**Saccharomyces cerevisiae MSC7 (Putative aldehyde dehydrogenase-like protein YHR039C) [P38694]**

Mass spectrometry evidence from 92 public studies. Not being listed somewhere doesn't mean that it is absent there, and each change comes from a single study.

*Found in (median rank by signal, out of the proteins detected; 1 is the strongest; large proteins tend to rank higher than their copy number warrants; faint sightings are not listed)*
• cultured cells; no. 1000 of 3200 (74 studies, middle half 810 to 1200)
• colonies; no. 1000 of 2500 (1 study)
• meiotic cells; no. 1100 of 2600 (1 study)

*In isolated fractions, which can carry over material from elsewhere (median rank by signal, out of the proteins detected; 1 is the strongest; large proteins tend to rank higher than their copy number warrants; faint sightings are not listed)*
• cultured cells, vacuolar membrane; no. 85 of 2600 (1 study)
• cultured cells, ER membranes, Rtn1 immunoisolation; no. 120 of 1600 (1 study)
• cultured cells, ER membranes, Elo3 immunoisolation; no. 190 of 2100 (1 study)
• cultured cells, vacuoles; no. 220 of 1600 (4 studies, 180 to 510)
• cultured cells, 6,000 g pellet; no. 420 of 4000 (1 study)
• cultured cells, insoluble fraction; no. 500 of 3000 (2 studies, 440 to 560)
• cultured cells, carbonate-washed membranes; no. 490 of 2900 (1 study)
• cultured cells, 3,000 g pellet; no. 570 of 3900 (1 study)
• cultured cells, 1,000 g pellet; no. 580 of 3900 (1 study)
• cultured cells, nucleus; no. 650 of 3400 (2 studies, 610 to 690)
• cultured cells, mitochondria; no. 620 of 2900 (4 studies, 260 to 740)
• cultured cells, 12,000 g pellet; no. 740 of 3600 (1 study)

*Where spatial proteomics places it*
• endoplasmic reticulum; yeast cells

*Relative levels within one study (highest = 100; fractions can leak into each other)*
• fractions of cultured cells: ER membranes, Rtn1 immunoisolation 100, carbonate-washed membranes 17, crude membranes 6, whole 3
• fractions of cultured cells: 6,000 g pellet 100, 3,000 g pellet 84, 1,000 g pellet 76, 12,000 g pellet 38, down to 24,000 g pellet 11

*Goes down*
• 42 °C for 60 min vs 25 °C, Hsf1-depleted Msn2/4-deleted cells [Saccharomyces cerevisiae cells]: 2.9-fold (n=3)
• desiccated and rehydrated soluble fraction vs total lysate [clarified lysate of Saccharomyces cerevisiae BY4742 cells from log-phase culture]: 1.7-fold (n=3)

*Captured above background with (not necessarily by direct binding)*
• His-Hsc82 pull-down vs untagged strain pull-down [cobalt-affinity pull-downs from UV-irradiated Saccharomyces cerevisiae W303 cells]: 2.5-fold (n=3)
• ALFA-tagged Lcb1 pull-down vs untagged control pull-down [anti-ALFA pull-downs from Saccharomyces cerevisiae cells]: 3.7-fold (n=3)
• ALFA-tagged Lcb1 lacking transmembrane helix 1 pull-down vs untagged control pull-down [anti-ALFA pull-downs from Saccharomyces cerevisiae cells]: 5.7-fold (n=3)
• intermembrane space APEX vs no APEX, wild type [streptavidin pull-downs of biotinylated proteins from isolated mitochondria of Saccharomyces cerevisiae]: quantified only in WT IMS-APEX (n=4)

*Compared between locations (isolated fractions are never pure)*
• Elo3-isolated ER membranes vs whole cell lysate [Saccharomyces cerevisiae cells expressing Elo3 bait grown in SCD complete medium]: 13-fold higher (n=3)
• Rtn1-isolated ER membranes vs whole cell lysate [Saccharomyces cerevisiae cells expressing Rtn1 bait grown in SCD complete medium]: 11-fold higher (n=3)